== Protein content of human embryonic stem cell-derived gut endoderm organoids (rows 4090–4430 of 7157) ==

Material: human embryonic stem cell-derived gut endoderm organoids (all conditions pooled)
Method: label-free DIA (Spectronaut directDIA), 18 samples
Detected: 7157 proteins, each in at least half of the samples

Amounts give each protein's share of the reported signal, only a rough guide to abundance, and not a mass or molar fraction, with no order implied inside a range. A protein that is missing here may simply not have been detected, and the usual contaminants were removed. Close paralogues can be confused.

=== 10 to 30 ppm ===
Mth938 domain-containing protein (AAMDC); Arf-GAP with coiled-coil, ANK repeat and PH domain-containing protein 2 (ACAP2); Acyl-coenzyme A thioesterase 2, mitochondrial (ACOT2/ACOT1); Acyl-coenzyme A thioesterase 9, mitochondrial (ACOT9); Adenylate cyclase type 6 (ADCY6); Aftiphilin (AFTPH); N(4)-(beta-N-acetylglucosaminyl)-L-asparaginase (AGA); 1-acyl-sn-glycerol-3-phosphate acyltransferase beta (AGPAT2); A-kinase anchor protein 17A (AKAP17A); Succinate-semialdehyde dehydrogenase, mitochondrial (ALDH5A1); N-acetylglucosamine-6-phosphate deacetylase (AMDHD2); Anaphase-promoting complex subunit 4 (ANAPC4); Serine/threonine-protein phosphatase 6 regulatory ankyrin repeat subunit A (ANKRD28); AP-3 complex subunit beta-2 (AP3B2).
AP-5 complex subunit mu-1 (AP5M1); Aprataxin and PNK-like factor (APLF); Brefeldin A-inhibited guanine nucleotide-exchange protein 2 (ARFGEF2); Armadillo repeat-containing X-linked protein 3 (ARMCX3); Arf-GAP with SH3 domain, ANK repeat and PH domain-containing protein 1 (ASAP1); Serine-protein kinase ATM (ATM); Calcium-transporting ATPase type 2C member 1 (ATP2C1); ATP5MF-PTCD1 readthrough, PPR_long domain-containing protein (ATP5MF-PTCD1); Isoform of O75787, ATPase H(+)-transporting lysosomal accessory protein 2 (ATP6AP2); V-type proton ATPase subunit D (ATP6V1D); ATP synthase mitochondrial F1 complex assembly factor 1 (ATPAF1); Beta-1,3-glucosyltransferase (B3GLCT); BAR/IMD domain-containing adapter protein 2 (BAIAP2); Bcl-2 homologous antagonist/killer (BAK1).
2-oxoisovalerate dehydrogenase subunit beta, mitochondrial (BCKDHB); B-cell CLL/lymphoma 9-like protein (BCL9L); BRD4-interacting chromatin-remodeling complex-associated protein (BICRA); Biogenesis of lysosome-related organelles complex 1 subunit 5 (BLOC1S5); Bromodomain-containing protein 8 (BRD8); BTB/POZ domain-containing protein 2 (BTBD2); Phospholipid transfer protein C2CD2L (C2CD2L); UPF0489 protein C5orf22 (C5orf22); Calcineurin-binding protein cabin-1 (CABIN1); Adenylyl cyclase-associated protein 2 (CAP2); Calpastatin (CAST); 3-oxoacyl-[acyl-carrier-protein] reductase (CBR4); Coiled-coil domain-containing protein 22 (CCDC22); Cyclin-L1 (CCNL1).
Hsp90 co-chaperone Cdc37-like 1 (CDC37L1); Cyclin-dependent kinase 18 (CDK18); Phosphatidate cytidylyltransferase 2 (CDS2); Cell surface hyaluronidase CEMIP2 (CEMIP2); Centromere protein P (CENPP); Cilia- and flagella-associated protein 20 (CFAP20); CFAP298-TCP10L readthrough, CFAP298-TCP10L readthrough (CFAP298-TCP10L); Carbohydrate sulfotransferase 14 (CHST14); Carbohydrate sulfotransferase 6 (CHST6); CDGSH iron-sulfur domain-containing protein 1 (CISD1); Cip1-interacting zinc finger protein (CIZ1); Carboxymethylenebutenolidase homolog (CMBL); CCR4-NOT transcription complex subunit 11 (CNOT11); CCR4-NOT transcription complex subunit 6-like (CNOT6L).
Conserved oligomeric Golgi complex subunit 3 (COG3); Collagen alpha-5(IV) chain (COL4A5); COP9 signalosome complex subunit 6 (COPS6); Centrosomal P4.1-associated protein (CPAP); Oxygen-dependent coproporphyrinogen-III oxidase, mitochondrial (CPOX); Cystathionine gamma-lyase (CTH); Cullin-7 (CUL7); Homeobox protein cut-like 1 (CUX1); Lariat debranching enzyme (DBR1); DCN1-like protein 3 (DCUN1D3); L-xylulose reductase (DCXR); Triacylglycerol hydrolase DDHD2 (DDHD2); DDRGK domain-containing protein 1 (DDRGK1); Peroxisomal 2,4-dienoyl-CoA reductase [(3E)-enoyl-CoA-producing] (DECR2).
2-oxoadipate dehydrogenase complex component E1 (DHTKD1); Protein diaphanous homolog 3 (DIAPH3); DnaJ homolog subfamily B member 12 (DNAJB12); DnaJ homolog subfamily B member 6 (DNAJB6); Dihydropyrimidinase-related protein 5 (DPYSL5); Dystrobrevin beta (DTNB); Dynein light chain 2, cytoplasmic (DYNLL2); E2F-associated phosphoprotein (EAPP); Eukaryotic translation initiation factor 2-alpha kinase 3 (EIF2AK3); Translation initiation factor eIF2B subunit epsilon (EIF2B5); Isoform of Q14241, Elongin-A (ELOA); Isoform of Q5UCC4, ER membrane protein complex subunit 10 (EMC10); Structure-specific endonuclease subunit EME1 (EME1); Echinoderm microtubule-associated protein-like 1 (EML1).
Echinoderm microtubule-associated protein-like 3 (EML3); Tripartite motif-containing protein 2 (ENSG00000288637); Ephrin type-A receptor 1 (EPHA1); Ephrin type-A receptor 4 (EPHA4); Endoplasmic reticulum lectin 1 (ERLEC1); Exocyst complex component 6B (EXOC6B); Exostosin-like 2 (EXTL2); Fumarylacetoacetase (FAH); Fas apoptotic inhibitory molecule 1 (FAIM); Soluble lamin-associated protein of 75 kDa (FAM169A); F-box only protein 7 (FBXO7); Acidic fibroblast growth factor intracellular-binding protein (FIBP); Peptidyl-prolyl cis-trans isomerase FKBP11 (FKBP11); Peptidyl-prolyl cis-trans isomerase FKBP14 (FKBP14).
Peptidyl-prolyl cis-trans isomerase FKBP7 (FKBP7); Fibronectin type III domain-containing protein 3B (FNDC3B); FRAS1-related extracellular matrix protein 2 (FREM2); Protein furry homolog-like (FRYL); Secreted frizzled-related protein 3 (FRZB); Plasma alpha-L-fucosidase (FUCA2); FUN14 domain-containing protein 2 (FUNDC2); GDP-fucose protein O-fucosyltransferase 4 (FUT11); GRB2-associated-binding protein 1 (GAB1); Galactose-1-phosphate uridylyltransferase (GALT); Transcription factor GATA-4 (GATA4); 1,4-alpha-glucan-branching enzyme (GBE1); GRIP and coiled-coil domain-containing protein 1 (GCC1); Glutaryl-CoA dehydrogenase, mitochondrial (GCDH).
Glycine cleavage system H protein, mitochondrial (GCSH); Lysophospholipase D GDPD1 (GDPD1); GDP-D-glucose phosphorylase 1 (GDPGP1); Glucose-induced degradation protein 4 homolog (GID4); Guanine nucleotide-binding protein subunit alpha-11 (GNA11); Isoform of Q9HAV0, Guanine nucleotide-binding protein subunit beta-4 (GNB4); GPALPP motifs-containing protein 1 (GPALPP1); Glypican-3 (GPC3); GPN-loop GTPase 1 (GPN1); Grainyhead-like protein 3 homolog (GRHL3); Glutamate receptor-interacting protein 1 (GRIP1); Glutathione S-transferase theta-2 (GSTT2/GSTT2B); Putative GTP-binding protein 6 (GTPBP6); Translation factor GUF1, mitochondrial (GUF1).
Intracellular hyaluronan-binding protein 4 (HABP4); Histidine--tRNA ligase, mitochondrial (HARS2); HAUS augmin-like complex subunit 5 (HAUS5); E3 ubiquitin-protein ligase HECTD3 (HECTD3); Methyltransferase HEMK2 (HEMK2); Probable E3 ubiquitin-protein ligase HERC4 (HERC4); Heparan-alpha-glucosaminide N-acetyltransferase (HGSNAT); Adenosine 5'-monophosphoramidase HINT2 (HINT2); Hyaluronan mediated motility receptor (HMMR); Heparan sulfate 2-O-sulfotransferase 1 (HS2ST1); Estradiol 17-beta-dehydrogenase 11 (HSD17B11); Isoamyl acetate-hydrolyzing esterase 1 homolog (IAH1); Inhibitor of nuclear factor kappa-B kinase subunit beta (IKBKB); Protein IMPACT (IMPACT).
INO80 complex subunit C (INO80C); Inositol hexakisphosphate kinase 1 (IP6K1); Interferon regulatory factor 2-binding protein 2 (IRF2BP2); Interferon regulatory factor 3 (IRF3); Iron-sulfur cluster assembly 2 homolog, mitochondrial (ISCA2); Inositol 1,4,5-trisphosphate-gated calcium channel ITPR2 (ITPR2); Inositol 1,4,5-trisphosphate-gated calcium channel ITPR3 (ITPR3); Protein Jade-1 (JADE1); Protein Jade-3 (JADE3); Bifunctional arginine demethylase and lysyl-hydroxylase JMJD6 (JMJD6); KN motif and ankyrin repeat domain-containing protein 2 (KANK2); Cysteine-rich protein 2-binding protein (KAT14); Histone acetyltransferase KAT5 (KAT5); E3 ubiquitin-protein ligase KCMF1 (KCMF1).
Lysine-specific demethylase 3A (KDM3A); Lysine-specific demethylase 5B (KDM5B); Lysine-specific demethylase 6A (KDM6A); Kelch-like ECH-associated protein 1 (KEAP1); KH domain-containing, RNA-binding, signal transduction-associated protein 2 (KHDRBS2); Kinesin light chain 2 (KLC2); Kelch-like protein 14 (KLHL14); Histone-lysine N-methyltransferase 2D (KMT2D); Small kinetochore-associated protein (KNSTRN); Importin subunit alpha-5 (KPNA1); Plastin-2 (LCP1); Leukocyte receptor cluster member 1 (LENG1); Isoform of Q9BT23, LIM domain containing 2, isoform CRA_b (LIMD2); VIP36-like protein (LMAN2L).
Acyl-CoA:lysophosphatidylglycerol acyltransferase 1 (LPGAT1); Leucine-rich repeat and calponin homology domain-containing protein 4 (LRCH4); Ligand-dependent nuclear receptor-interacting factor 1 (LRIF1); Latexin (LXN); Mannosyl-oligosaccharide 1,2-alpha-mannosidase IB (MAN1A2); Microtubule-associated protein 1A (MAP1A); Mitogen-activated protein kinase kinase kinase kinase 3 (MAP4K3); Mitogen-activated protein kinase 7 (MAPK7); Mitogen-activated protein kinase 8 (MAPK8); Nucleotidyltransferase MB21D2 (MB21D2); Muscleblind-like protein 3 (MBNL3); NADP-dependent malic enzyme (ME1); Methyl-CpG-binding protein 2 (MECP2); Isoform of Q9NVC6, Mediator of RNA polymerase II transcription subunit 17 (MED17).
Homeobox protein Meis1 (MEIS1); Mesoderm-specific transcript homolog protein (MEST); Mitofusin-1 (MFN1); MAX gene-associated protein (MGA); Methylated-DNA--protein-cysteine methyltransferase (MGMT); Microsomal glutathione S-transferase 2 (MGST2); Protein MON2 homolog (MON2); Isoform of Q14168, MAGUK p55 subfamily member 2 (MPP2); Isoform of Q6WCQ1, Myosin phosphatase Rho-interacting protein (MPRIP); Large ribosomal subunit protein bL34m (MRPL34); Small ribosomal subunit protein uS15m (MRPS15); Small ribosomal subunit protein mS40 (MRPS18B); Methenyltetrahydrofolate synthase domain-containing protein (MTHFSD); Phosphatidylinositol-3,5-bisphosphate 3-phosphatase MTMR6 (MTMR6).
Myeloid-associated differentiation marker (MYADM); Myosin light chain 6B (MYL6B); Unconventional myosin-Vc (MYO5C); Myoferlin (MYOF); NEDD4-binding protein 1 (N4BP1); NGFI-A-binding protein 2 (NAB2); Cytoplasmic protein NCK2 (NCK2); Nuclear receptor coactivator 3 (NCOA3); Protein NDRG4 (NDRG4); NADH dehydrogenase [ubiquinone] 1 alpha subcomplex assembly factor 4 (NDUFAF4); NADH dehydrogenase [ubiquinone] 1 beta subcomplex subunit 3 (NDUFB3); Nuclear envelope integral membrane protein 1 (NEMP1); Neurofibromin (NF1); Neugrin (NGRN).
60S ribosome subunit biogenesis protein NIP7 homolog (NIP7); Nischarin (NISCH); NF-kappa-B-activating protein (NKAP); GATOR1 complex protein NPRL3 (NPRL3); Ribosyldihydronicotinamide dehydrogenase [quinone] (NQO2); Glucocorticoid receptor (NR3C1); E3 SUMO-protein ligase NSE2 (NSMCE2); Protein N-terminal asparagine amidohydrolase (NTAN1); NEDD8 ultimate buster 1 (NUB1); ADP-ribose glycohydrolase OARD1 (OARD1); Inositol polyphosphate 5-phosphatase OCRL (OCRL); Isoform of Q53FV1, ORM1-like protein 2 (ORMDL2); Protein OS-9 (OS9); PABIR family member 2 (PABIR2).
InaD-like protein (PATJ); Protein PAT1 homolog 1 (PATL1); Lymphokine-activated killer T-cell-originated protein kinase (PBK); PCI domain-containing protein 2 (PCID2); Pericentrin (PCNT); Programmed cell death protein 2 (PDCD2); PDZ and LIM domain protein 4 (PDLIM4); Peroxisomal biogenesis factor 19 (PEX19); 6-phosphofructo-2-kinase/fructose-2,6-bisphosphatase 4 (PFKFB4); Pleckstrin homology-like domain family B member 2 (PHLDB2); Phosphatidylinositol 4-kinase beta (PI4KB); PRKCA-binding protein (PICK1); Plexin-B1 (PLXNB1); Polyamine-modulated factor 1 (PMF1).
RNA-binding protein PNO1 (PNO1); DNA polymerase lambda (POLL); DNA-directed RNA polymerase III subunit RPC8 (POLR3H); RING-type E3 ubiquitin-protein ligase PPIL2 (PPIL2); RelA-associated inhibitor (PPP1R13L); Isoform of P41236, Protein phosphatase inhibitor 2 (PPP1R2); cAMP-dependent protein kinase type II-beta regulatory subunit (PRKAR2B); Vitamin K-dependent protein S (PROS1); Presenilin-1 (PSEN1); Paxillin (PXN); Glutamine and serine-rich protein 1 (QSER1); Ras-related protein Rab-17 (RAB17); Ras-related protein Rab-5B (RAB5B); Ras-related protein Rab-9A (RAB9A).
Geranylgeranyl transferase type-2 subunit beta (RABGGTB); Ran-binding protein 10 (RANBP10); Ribosomal biogenesis factor (RBIS); Transcription factor RFX3 (RFX3); 2-iminobutanoate/2-iminopropanoate deaminase (RIDA); Ribosomal oxygenase 1 (RIOX1); Ribonuclease H1 (RNASEH1); E3 ubiquitin-protein ligase RNF25 (RNF25); Ribose-5-phosphate isomerase (RPIA); Ras-related GTP-binding protein C (RRAGC); Sarcosine dehydrogenase, mitochondrial (SARDH); Splicing factor, arginine/serine-rich 19 (SCAF1); Secernin-3 (SCRN3); Translocation protein SEC63 homolog (SEC63).
Semaphorin-3E (SEMA3E); Sentrin-specific protease 3 (SENP3); SEC14 domain and spectrin repeat-containing protein 1 (SESTD1); Probable helicase senataxin (SETX); Seizure 6-like protein 2 (SEZ6L2); Serine/threonine-protein kinase SIK3 (SIK3); Solute carrier family 12 member 7 (SLC12A7); Choline transporter-like protein 2 (SLC44A2); Multidrug and toxin extrusion protein 2 (SLC47A2); Sodium- and chloride-dependent taurine transporter (SLC6A6); Cationic amino acid transporter 3 (SLC7A3); SWI/SNF-related matrix-associated actin-dependent regulator of chromatin subfamily D member 3 (SMARCD3); Nonsense-mediated mRNA decay factor SMG9 (SMG9); Smad nuclear-interacting protein 1 (SNIP1).
Sorting nexin-9 (SNX9); Vinexin (SORBS3); Ankyrin repeat domain-containing protein SOWAHC (SOWAHC); Msx2-interacting protein (SPEN); Spindlin-1 (SPIN1); Protein phosphatase Slingshot homolog 3 (SSH3); Receptor for retinol uptake STRA6 (STRA6); Syntaxin-17 (STX17); Sulfotransferase 1C2 (SULT1C2); Sulfite oxidase, mitochondrial (SUOX); Synaptojanin-2 (SYNJ2); TGF-beta-activated kinase 1 and MAP3K7-binding protein 2 (TAB2); Transcriptional adapter 3 (TADA3); Transcription initiation factor TFIID subunit 2 (TAF2).
Serine/threonine-protein kinase TAO3 (TAOK3); Tax1-binding protein 1 (TAX1BP1); Transcription factor AP-4 (TFAP4); Transforming growth factor-beta receptor-associated protein 1 (TGFBRAP1); Trimethylguanosine synthase (TGS1); Mitochondrial import inner membrane translocase subunit Tim21 (TIMM21); Tight junction-associated protein 1 (TJAP1); Transmembrane emp24 domain-containing protein 2 (TMED2); Transmembrane protein 11, mitochondrial (TMEM11); Cell cycle control protein 50A (TMEM30A); TATA element modulatory factor (TMF1); TRAF2 and NCK-interacting protein kinase (TNIK); EKC/KEOPS complex subunit TP53RK (TP53RK); Translocating chain-associated membrane protein 1 (TRAM1).
Trafficking protein particle complex subunit 5 (TRAPPC5); E3 ubiquitin-protein ligase TRIM21 (TRIM21); tRNA (guanine(26)-N(2))-dimethyltransferase (TRMT1); Tuberin (TSC2); Testis-specific Y-encoded-like protein 5 (TSPYL5); TELO2-interacting protein 2 (TTI2); Twinfilin-1 (TWF1); NEDD8-conjugating enzyme UBE2F (UBE2F); Ubiquilin-2 (UBQLN2); Ubiquitin domain-containing protein 2 (UBTD2); Uridine-cytidine kinase 1 (UCK1); UDP-glucuronosyltransferase 3A2 (UGT3A2); BRCA1-A complex subunit RAP80 (UIMC1); Protein unc-13 homolog B (UNC13B).
Unhealthy ribosome biogenesis protein 2 homolog (URB2); Ubiquitin carboxyl-terminal hydrolase 8 (USP8); U3 small nucleolar RNA-associated protein 25 homolog (UTP25); Protein VAC14 homolog (VAC14); Vesicle-associated membrane protein 7 (VAMP7); Vacuolar protein sorting-associated protein 18 homolog (VPS18); Vacuolar protein sorting-associated protein 28 homolog (VPS28); tRNA (guanine-N(7)-)-methyltransferase non-catalytic subunit WDR4 (WDR4); WAS/WASL-interacting protein family member 2 (WIPF2); YTH domain-containing family protein 3 (YTHDF3); Zinc finger and BTB domain-containing protein 9 (ZBTB9); Zinc finger C3H1 domain-containing protein (ZFC3H1); Zinc finger protein 260 (ZNF260); Zinc finger protein 318 (ZNF318).
Zinc finger protein 362 (ZNF362); Zinc finger protein 668 (ZNF668); Zinc-regulated GTPase metalloprotein activator 1B (ZNG1B); Zinc finger HIT domain-containing protein 2 (ZNHIT2); E3 ubiquitin-protein ligase ZNRF1 (ZNRF1).